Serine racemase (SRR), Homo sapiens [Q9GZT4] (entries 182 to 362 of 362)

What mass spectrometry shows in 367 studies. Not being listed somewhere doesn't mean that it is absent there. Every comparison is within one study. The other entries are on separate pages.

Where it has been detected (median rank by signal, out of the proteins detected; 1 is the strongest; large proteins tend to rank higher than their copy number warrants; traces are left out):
- LM2 cells | no. 4300 of 7100 (1 study)
- fibroblasts (Homo sapiens with human cytomegalovirus) | no. 4200 of 6600 (1 study)
- TIG-3 cells | no. 4200 of 6700 (1 study)
- heart left ventricle | no. 3800 of 5500 (1 study)
- MOLT-4 cells | no. 4000 of 6100 (1 study)
- LS180 cells | no. 5400 of 11000 (1 study)
- blood outgrowth endothelial cells | no. 4700 of 8300 (1 study)
- NCI-H2030 cells | no. 4100 of 6200 (1 study)
- VL-17A cells | no. 4100 of 6100 (1 study)
- liver spheroids | no. 4000 of 5900 (1 study)
- iPSC-derived cardiac cells | no. 4300 of 6800 (1 study)
- BT-549 cells | no. 4400 of 7200 (2 studies, 4400 to 4500)
- enteroids | no. 4100 of 6300 (1 study)
- embryonic stem cells | no. 5000 of 9200 (2 studies, 4500 to 5600)
- Caco-2 cells (Homo sapiens with Severe acute respiratory syndrome coronavirus 2) | no. 4000 of 5900 (2 studies, 3200 to 5000)
- VCaP cells | no. 4400 of 7100 (1 study)
- DLD-1 cells | no. 5100 of 9300 (2 studies, 4800 to 5400)
- placenta barrier model | no. 4400 of 7000 (1 study)
- MRC-5 cells (Homo sapiens with Simian adenovirus Y25 with Severe acute respiratory syndrome coronavirus 2) | no. 4100 of 5900 (1 study)
- MAST109 cells | no. 5000 of 8700 (1 study)
- NCI-H1975 cells | no. 4700 of 7900 (1 study)
- skin organoid epidermis | no. 4500 of 7100 (1 study)
- T47D cells | no. 4100 of 5900 (1 study)
- COR-L24 cells | no. 4900 of 8500 (1 study)
- U2OS cells | no. 4600 of 7400 (5 studies, 3700 to 5500)
- GAMG cells | no. 4400 of 6600 (1 study)
- kidney cortex | no. 4300 of 6200 (1 study)
- K562 cells | no. 4700 of 7500 (4 studies, 4200 to 5900)
- colon organoids | no. 4700 of 7500 (1 study)
- iPSC-derived microglia | no. 4500 of 6700 (2 studies, 4400 to 4600)
- iPSC-derived endothelial cells | no. 4500 of 6700 (1 study)
- A2780 cells | no. 4700 of 7300 (3 studies, 1300 to 4700)
- renal proximal tubular epithelial cells | no. 4800 of 7500 (1 study)
- patient-derived tumoroids | no. 4500 of 6600 (1 study)
- SW480 cells | no. 5200 of 8800 (2 studies, 4900 to 5500)
- HMy2.C1R cells | no. 4900 of 7700 (1 study)
- HepG2 cells | no. 5100 of 8400 (4 studies, 2200 to 5400)
- 293T cells (Homo sapiens with Severe acute respiratory syndrome coronavirus 2) | no. 4900 of 7600 (1 study)
- D283 Med cells | no. 5500 of 9600 (1 study)
- 293T cells | no. 4900 of 7600 (1 study)
- renal proximal tubular epithelial cells (Homo sapiens with BK polyomavirus) | no. 4900 of 7500 (1 study)
- cholangiocytes | no. 4900 of 7500 (1 study)
- MCF10A cells | no. 5200 of 8400 (2 studies, 4900 to 5500)
- pancreatic tumor | no. 5100 of 7600 (1 study)
- lymphoma cell lines | no. 5700 of 9100 (1 study)
- urothelial cells | no. 5200 of 7500 (1 study)
- OPM-2 cells | no. 5400 of 8100 (1 study)
- T-ALL cells | no. 5200 of 7500 (1 study)
- urothelial cells (Homo sapiens with BK polyomavirus) | no. 5200 of 7500 (1 study)
- HCT116 cells | no. 5600 of 8700 (3 studies, 4500 to 6900)
- KCNR cells | no. 5900 of 8700 (1 study)
- Mast97 cells | no. 6000 of 8700 (1 study)
- 1321N1 cells | no. 7100 of 11000 (1 study)
- Merkel cell carcinoma xenograft tumor (Homo sapiens with Mus musculus) | no. 7300 of 11000 (1 study)

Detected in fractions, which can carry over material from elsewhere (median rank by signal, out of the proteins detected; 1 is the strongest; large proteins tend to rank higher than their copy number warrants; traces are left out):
- angular gyrus, sarkosyl-insoluble fraction | no. 1200 of 7500 (1 study)
- MDA-MB-231 cells, nucleus | no. 970 of 4600 (1 study)
- spinal cord, synaptoneurosomes | no. 1500 of 5500 (1 study)

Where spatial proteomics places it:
- cytosol | U2OS cells, HEK293 cells, SGBS adipocytes, iPSC-CMs
- cytosol, including cytoskeleton | MCF7 cells

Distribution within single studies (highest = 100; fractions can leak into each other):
- thyroid cancer cells 100, soft tissue cancer cell lines 87, bone cancer cell lines 75, central nervous system cancer cell lines 69, down to autonomic ganglia cancer cell lines 22
- MCF7 cells 100, BT-549 cells 96, HCC1187 cells 72, HCC70 cells 68, down to SK-BR-3 cells 27
- MDA-MB-157 cells 100, SUM149PT cells 79, MCF7 cells 71, CAL-51 cells 68, down to BT-20 cells 30
- BT-549 cells 100, SUM185PE cells 48, MDA-MB-231 cells 42, HCC1937 cells 37, down to HCC1599 cells 15
- foreskin fibroblasts 100, embryoid bodies 80, embryonic stem cells 38
- foreskin fibroblasts 100, embryoid bodies 84, embryonic stem cells 41
- KARPAS-45 cells 100, NALM-16 cells 90, TMD5 cells 86, COG-LL-402h cells 86, down to Jurkat cells 9
- HUVEC 100, iPSC-derived endothelial cells 43, induced pluripotent stem cells 6
- SNU-387 cells 100, HLE cells 77, HLF cells 72, PH5CH hepatocytes 64, down to Hep3B cells 5
- MCF7 cells 100, NCI-H1975 cells 66, LPS141 cells 56, NCI-H2030 cells 47, down to A431 cells 14
- SNU-387 cells 100, HLE cells 78, HLF cells 72, PH5CH cells 64, down to Hep3B cells 5
- fractions of neural stem cells: cytosol 100, whole 78, nucleus 23

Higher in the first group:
- human A549 cells | PR8 virus with NS1 F103/M106 infection vs mock | 1.6-fold (n=6)
- primary B cells isolated from human peripheral blood and cultured | EBV infection (4 days) vs uninfected | 2.4-fold (n=3)
- primary B cells isolated from human peripheral blood and cultured | EBV infection (7 days) vs uninfected | 3-fold (n=3)
- primary B cells isolated from human peripheral blood and cultured | EBV infection (14 days) vs uninfected | 3.3-fold (n=3)
- primary B cells isolated from human peripheral blood and cultured | EBV infection (28 days) vs uninfected | 3.9-fold (n=3)
- human cerebral organoids derived from stem cells | day 25 vs day 0 of differentiation | 1.6-fold (n=4)
- human cerebral organoids derived from stem cells | day 43 vs day 0 of differentiation | 1.8-fold (n=4)
- human cerebral organoids derived from stem cells | day 70 vs day 0 of differentiation | 2.5-fold (n=4)
- human cerebral organoids derived from stem cells | day 120 vs day 0 of differentiation | 2.7-fold (n=4)
- 10-week cortical organoids differentiated from human induced pluripotent stem cells vs human induced pluripotent stem cells (UCLiOO017-A-1 line) | cortical organoids (IDMA medium) vs undifferentiated iPSCs | quantified only in IDMA organoid (n=3)
- 10-week cortical organoids differentiated from human induced pluripotent stem cells vs human induced pluripotent stem cells (UCLiOO017-A-1 line) | cortical organoids (BrainPhys medium) vs undifferentiated iPSCs | quantified only in BrainPhys organoid (n=3)
- cultured human cells | covalent PIN1 inhibitor CL71 vs DMSO | 1.4-fold (n=2)
- human neocortex-derived neuroepithelial stem cell cultures | 30 days of differentiation vs undifferentiated stem cells | 1.8-fold (n=3)
- human neocortex-derived neuroepithelial stem cell cultures | 90 days of differentiation vs undifferentiated stem cells | 2.2-fold (n=3)
- human neocortex-derived neuroepithelial stem cell cultures | 120 days of differentiation vs undifferentiated stem cells | 1.7-fold (n=2)
- embryoid bodies differentiated from human hi12 iPSCs vs human hi12 induced pluripotent stem cells | embryoid bodies vs iPSCs | 3.9-fold (n=3)
- embryoid bodies differentiated from human H9 embryonic stem cells vs human H9 embryonic stem cells | embryoid body differentiation vs undifferentiated stem cells | 2.1-fold (n=3)
- embryoid bodies differentiated from human HS980 embryonic stem cells vs human HS980 embryonic stem cells | embryoid body differentiation vs undifferentiated stem cells | 2-fold (n=3)
- FACS-sorted erythroid cells from in vitro differentiation of human CD34+ hematopoietic stem and progenitor cells | polychromatophilic stage vs late basophilic stage | 1.6-fold (n=4)
- human EW-1 Ewing sarcoma cells with doxycycline-inducible EWSR1-FLI1 shRNA | doxycycline-induced EWSR1-FLI1 knockdown vs untreated | 1.5-fold (n=3)
- human HEK293 cells | ATP5F1B knockout vs wild type | 1.6-fold (n=3)
- human HEK cells with inducible His-tagged SPG7 | doxycycline-induced SPG7 E409Q vs uninduced (DMSO) | 1.6-fold (n=5)
- human HEK293T cells | chronic heat stress 39 °C for 4 days vs 37 °C, Hsp90α knockout | 2.2-fold (n=3)
- human HEK293T cells | chronic heat stress 39 °C for 4 days vs 37 °C, Hsp90β knockout | 2.1-fold (n=3)
- human HEK293T cells | DMAC1 knockout vs wild type | 1.6-fold (n=3)
- human HEK293T cells | NDUFA8 knockout vs wild type | 1.5-fold (n=3)
- human hiPSC-derived Ngn2-induced neurons vs human hiPSCs | Ngn2-induced neurons (18 days) vs hiPSCs | 19-fold (n=2)
- H9 human embryonic stem cells differentiating into induced neurons by NGN2 induction | day 2 vs day 0 of neuronal differentiation | 1.6-fold (n=2)
- H9 human embryonic stem cells differentiating into induced neurons by NGN2 induction | day 4 vs day 0 of neuronal differentiation | 3-fold (n=2)
- H9 human embryonic stem cells differentiating into induced neurons by NGN2 induction | day 6 vs day 0 of neuronal differentiation | 3.1-fold (n=2)
- H9 human embryonic stem cells differentiating into induced neurons by NGN2 induction | day 8 vs day 0 of neuronal differentiation | 4-fold (n=2); this study has 2 more such comparisons
- human iPSC-derived NGN2-induced glial-free excitatory neurons (igNeurons) differentiated from iPSCs | 9 days of differentiation vs undifferentiated iPSCs | quantified only in Day 9 (n=3)
- human iPSC-derived NGN2-induced glial-free excitatory neurons (igNeurons) differentiated from iPSCs | day 40 neurons vs undifferentiated iPSCs | quantified only in Day 40 (n=3)
- human iPSC-derived cells carrying doxycycline-inducible NGN2, cultured feeder-free | day 7 of neuronal induction vs undifferentiated iPSCs | 35-fold (n=3)
- human iPSC-derived cells carrying doxycycline-inducible NGN2, cultured feeder-free | day 14 of neuronal induction vs undifferentiated iPSCs | 39-fold (n=3)
- human iPSC-derived cardiomyocytes | day 60 vs day 5 of maturation, wild type | 15-fold (n=3)
- human iPSC-derived cardiomyocytes | day 60 vs day 5 of maturation, cTnC D65A mutant | 5.9-fold (n=3)
- human iPSC-derived endothelial cells vs human induced pluripotent stem cells | iPSC-derived endothelial cells (day 21) vs undifferentiated iPSCs | 6.2-fold (n=3)
- human induced pluripotent stem cells differentiated into keratinocytes in culture | day 17 of differentiation vs day 0 | 4.7-fold (n=5)
- human KOLF2.1J iPSCs differentiated into neurons in culture | day 3 of neuronal differentiation vs undifferentiated iPSCs | 5.4-fold (n=5)
- human KOLF2.1J iPSCs differentiated into neurons in culture | day 7 of neuronal differentiation vs undifferentiated iPSCs | 4.8-fold (n=5)
- human KOLF2.1J iPSCs differentiated into neurons in culture | day 10 of neuronal differentiation vs undifferentiated iPSCs | 5.8-fold (n=5)
- human KOLF2.1J iPSCs differentiated into neurons in culture | day 14 of neuronal differentiation vs undifferentiated iPSCs | 5.7-fold (n=5); this study has 2 more such comparisons
- human Ff-I01 iPSCs differentiated into hepatocyte-like cells in 2D culture | day 4 of differentiation vs day 0 iPSCs | 2.4-fold (n=2)
- kidney organoids differentiated from human induced pluripotent stem cells | day 34 vs day 22 of differentiation | 1.7-fold (n=3)
- human LNCaP prostate cancer cells vs human RWPE-1 benign prostate epithelial cells | LNCaP prostate cancer cells vs benign RWPE-1 cells, both in MEM | 9-fold (n=3)
- human LUHMES cells differentiated towards neurons in culture | day 15 of differentiation vs day 0, wild type | 9-fold (n=3)
- human MCF7 breast cancer cells | long-term estrogen-deprived (LTED) vs parental, both serum-starved and unstimulated | 2.2-fold (n=3)
- human MCF7 breast cancer cells | long-term estrogen-deprived (LTED) cells in their own estrogen-free medium vs parental cells in normal medium | 2.6-fold (n=3)
- human MCF7 breast cancer cells | long-term estrogen deprivation vs parental regular medium | 3.1-fold (n=3)
- human MDA-MB-231 breast cancer cells | palbociclib (7 days) vs DMSO, in serum-containing medium | 1.3-fold (n=2)
- human NCI-H2030 lung cancer cells | CDS2 knockout vs control sgRNA | 1.7-fold (n=4)
- neural progenitor cells differentiated from human induced pluripotent stem cells vs human induced pluripotent stem cells | neural progenitor cells vs pluripotent stem cells | quantified only in NPC (n=6)
- 3D neural stem cell spheroids derived from human SBAD2 iPSCs by neural induction vs human SBAD2 induced pluripotent stem cells | day 21 neural stem cells vs day 0 iPSCs | quantified only in D21 control (n=5)
- human OCI-Ly8 diffuse large B cell lymphoma cells | DOT1L inhibitor plus EZH2 inhibitor vs DMSO | 1.7-fold (n=4)
- human PC3 prostate cancer cells vs human RWPE-1 benign prostate epithelial cells | PC3 prostate cancer cells vs benign RWPE-1 cells, both in MEM | 3.5-fold (n=3)
- human RD-ES Ewing sarcoma cells with doxycycline-inducible EWSR1-FLI1 shRNA | doxycycline-induced EWSR1-FLI1 knockdown vs untreated | 3.2-fold (n=3)
- human ReNcell neural stem cells differentiated into neurons | day 3 vs day 0 of neuronal induction, 2D culture | 2.2-fold (n=2)
- human ReNcell neural stem cells differentiated into neurons | day 8 vs day 0 of neuronal induction, 2D culture | 3.7-fold (n=2)
- human ReNcell neural stem cells differentiated into neurons | day 18 vs day 0 of neuronal induction, 2D culture | 4.4-fold (n=2)
- human ReNcell neural stem cells differentiated into neurons | day 8 vs day 0 of neuronal induction, 3D culture | 2.5-fold (n=2)
- human ReNcell neural stem cells differentiated into neurons | day 18 vs day 0 of neuronal induction, 3D culture | 3-fold (n=2)
- human SH-SY5Y neuroblastoma cells | differentiated vs undifferentiated, wild type | 1.6-fold (n=3)
- human SH-SY5Y neuroblastoma cells | retinoic acid in 3% FBS for 6 days vs undifferentiated | 1.5-fold (n=3)
- human SU-DHL-6 diffuse large B cell lymphoma cells | DOT1L inhibitor plus EZH2 inhibitor vs DMSO | 1.7-fold (n=4)
- human SUM159 breast cancer cells | MZ1-resistant vs parental | 2.1-fold (n=4)
- laser-microdissected grey matter of temporal cortex from human post-mortem brain | semantic dementia vs non-demented controls | 1.6-fold (n=22)
- human THP-1 cells | DYRK1A inhibitor SM13797 (24 h) vs DMSO | 1.3-fold (n=3)
- human naive pluripotent stem cells differentiated in 2D culture toward trophectoderm | 2% DMSO vs N2B27 medium without DMSO | 2.7-fold

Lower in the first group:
- human A1847 ovarian cancer cells | thalidomide-degrader-resistant vs parental | 1.7-fold (n=4)
- surgically resected breast tissue from patients with triple-negative breast cancer | triple-negative breast tumor vs matched adjacent non-tumor tissue | 1.8-fold (n=9)
- microdissected parenchymal regions of pancreas from pancreatic ductal adenocarcinoma patients | neoplastic parenchyma vs histologically healthy acinar parenchyma | 4.5-fold (n=9)
- laser-microdissected epithelial cells from human fallopian tube lesions and high-grade serous carcinoma | invasive carcinoma vs FOXJ1-negative epithelium | 3.7-fold (n=6)
- human HCT116 colorectal cancer cells | BRG1 knockout after 8 months vs early time point | 1.7-fold (n=2)
- human embryonic stem cell-derived skeletal muscle myotubes (GENEA016 line) differentiated in culture | testosterone, follistatin and myokine cocktail combined vs untreated | 2.4-fold (n=3)
- human embryonic stem cell-derived skeletal muscle myotubes (GENEA016 line) differentiated in culture | follistatin vs untreated | 2-fold (n=3)
- human HFF-1 foreskin fibroblasts | HCMV infection (72 h) vs mock, in wild-type cells | 2.2-fold (n=4)
- human HFF-1 foreskin fibroblasts | HCMV infection (72 h) vs mock, in ZAP knockout cells | 1.6-fold (n=4)
- human HFFF-TERT fibroblasts | MG132 (from 2 h after infection) vs no MG132, in vaccinia virus infection at 12 h | 1.4-fold (n=3)
- proliferative early-passage human IMR90 lung fibroblasts | Inflachromene (5 days) vs untreated | 1.6-fold (n=3)
- human induced pluripotent stem cells 201B7 vs human dermal fibroblasts HDF1388 in culture | iPSC 201B7 vs parental dermal fibroblasts | 6.8-fold (n=3)
- human Ff-I01 iPSCs differentiated into hepatocyte-like cells in 2D culture | day 17 of differentiation vs day 0 iPSCs | 2.2-fold (n=2)
- human jejunal enteroids derived from adult stem cells | basal-out suspension culture vs Matrigel culture, both in differentiation medium for 6 days | 2.5-fold (n=4)
- human K562 chronic myeloid leukemia cells and their imatinib-resistant derivative ImR | imatinib-resistant ImR vs parental K562, both drug-free | 1.9-fold (n=4)
- liver tissue from patients with hepatocellular carcinoma | hepatocellular carcinoma tumor vs adjacent non-tumor tissue | 2.7-fold (n=124)
- cytosolic fraction of human MB135 myoblasts with inducible PABPN1 Ala16 | doxycycline-induced expanded PABPN1 (Ala16) vs vehicle | 1.6-fold (n=3)
- human MCF-7 breast cancer cells | Melbourne Medium vs conventional DMEM, both in 2D culture | 2.5-fold (n=4)
- pancreatic cells differentiated in vitro from human embryonic stem cell line HUES8 | day 59 duct-like organoids vs day 13 pancreatic progenitors | 1.4-fold (n=3)
- human PaTu-8902 pancreatic cancer cells | 5 uM brequinar (24 h) vs DMSO | 1.3-fold (n=3)
- human PC-3 prostate cancer cells | long-term zinc treatment vs untreated | 2-fold (n=3)
- neurons differentiated from human pluripotent stem cells | fragile X syndrome vs control | 2.1-fold (n=4)
- human SW1222 colorectal cancer cells | acidic pH 6.4 vs pH 7.4, both in hypoxia | 3.1-fold (n=3)
- human TIG-3 diploid fibroblast lines | c-Myc transformation vs hTERT/SV40 immortalized cells | 5.3-fold (n=3)
- human UM-Chor1 chordoma cells expressing Cas9 | TBXT-inhibiting DARPin D4 vs control DARPin E3_5, both with non-targeting sgRNA | 1.9-fold (n=3)
- human UM-Chor1 chordoma cells expressing Cas9 | TBXT-inhibiting DARPin D4 vs control DARPin E3_5, both with IGFBP3 knockout | 1.7-fold (n=3)

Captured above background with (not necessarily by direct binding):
- anti-AGT immunoprecipitates from human HEK293 cells | AGT-Mi-expressing cells vs untransfected cells, anti-AGT pull-down | 4.5-fold (n=3)
- streptavidin pull-downs from human HEK293T cells transiently expressing BirA* fusion proteins | BirA*-LSD1 pull-down vs BirA*-NLS | quantified only in LSD1 bait (n=3)
- streptavidin pull-downs from human HEK293T cells transiently expressing BirA* fusion proteins | HDAC1-BirA* pull-down vs BirA*-NLS | quantified only in HDAC1 bait (n=3)
- RIME pull-downs from human LNCaP prostate cancer cells | ARNTL pull-down vs IgG, cells treated with enzalutamide for 48 h | quantified only in ARNTL enzalutamide (n=4)
- streptavidin pull-downs from a human pancreatic cell line (KP4, Suit-2 or h6c7) expressing BirA* constructs | BirA*-KRasG12V pull-down vs BirA* alone, cells on plastic dishes | quantified only in KRas plastic (n=3)

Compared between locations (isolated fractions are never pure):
- extracellular vesicles isolated by density gradient from postmortem brain tissue of individuals with Alzheimer's disease | density fraction 4 (endo-lysosomal-enriched EVs) vs fraction 1 (plasma membrane-enriched EVs) | 3.5-fold higher (n=8)
- laser-microdissected epithelial cells from human fallopian tube lesions and high-grade serous carcinoma | FOXJ1-positive vs FOXJ1-negative epithelium | 2-fold higher (n=25)
- Homo sapiens | foreskin fibroblasts vs H9 embryonic stem cells | 2.6-fold higher (n=3)
- Homo sapiens | foreskin fibroblasts vs HS980 embryonic stem cells | 2.4-fold higher (n=3)
- Homo sapiens HEK293F cells | nuclear fraction vs cytoplasmic fraction | 4.4-fold lower (n=4)
- Homo sapiens | HepG2 cells vs PH5CH hepatocytes | 2.7-fold lower (n=3)
- Homo sapiens | HUVECs vs iPSCs | 12-fold higher (n=3)
- human neural stem cells | nucleus vs whole cell input | 3-fold lower (n=4)
- human neural stem cells | nucleus vs cytosol | 4-fold lower (n=4)

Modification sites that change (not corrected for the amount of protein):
- K221 acetylation (Q9GZT4): human HAP1 cells | MS-275 (3 µM, 24 h) vs untreated | 1.3-fold higher (n=3)